Title: SPP1 – Osteopontin, Bos taurus

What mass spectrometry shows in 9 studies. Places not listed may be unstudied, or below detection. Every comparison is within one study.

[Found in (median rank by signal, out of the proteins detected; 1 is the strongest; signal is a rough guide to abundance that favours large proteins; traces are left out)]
- milk: rank 16 of 410 (2 studies, 12 to 20)
- milk (Bos mutus with Bos taurus): rank 16 of 410 (1 study)
- kefir (microbial community with Bos taurus): rank 33 of 390 (1 study)
- cottage cheese (microbial community with Bos taurus): rank 52 of 700 (1 study)
- sour cream (microbial community with Bos taurus): rank 45 of 400 (1 study)
- vitreous humor: rank 95 of 1200 (1 study)
- yogurt (microbial community with Bos taurus): rank 80 of 580 (1 study)
- Brie cheese (microbial community with Bos taurus): rank 130 of 1400 (1 study)
- anterior pituitary: rank 980 of 3800 (1 study)
- sperm: rank 830 of 1400 (1 study)
- milk somatic cells: rank 880 of 1500 (1 study)

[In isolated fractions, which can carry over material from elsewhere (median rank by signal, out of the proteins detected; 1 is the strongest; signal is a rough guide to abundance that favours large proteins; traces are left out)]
- milk, extracellular vesicles: rank 59 of 490 (1 study)
- articular cartilage, culture medium: rank 83 of 470 (1 study)
- fetal bovine serum, small extracellular vesicles: rank 130 of 800 (1 study)

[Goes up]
- culture medium of knee articular cartilage explants from 1-2-week-old calves | injury plus cytokines vs untreated | 1.8-fold (n=3)

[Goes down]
- culture medium of knee articular cartilage explants from 1-2-week-old calves | dexamethasone vs none, both with cytokines | 1.8-fold (n=3)